## Proteasome subunit beta (PSMB3), Chlorocebus sabaeus [A0A0D9S3F8]

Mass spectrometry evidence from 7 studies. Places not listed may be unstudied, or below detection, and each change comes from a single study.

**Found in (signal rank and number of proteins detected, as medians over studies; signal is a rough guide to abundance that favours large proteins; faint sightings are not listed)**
COS-7 cells	no. 660 of 7900 (1 study)
Vero E6 cells (Chlorocebus sabaeus with Severe acute respiratory syndrome coronavirus 2)	no. 740 of 2900 (6 studies, 260 to 2300)
Vero E6 cells	no. 1600 of 5100 (2 studies, 720 to 2400)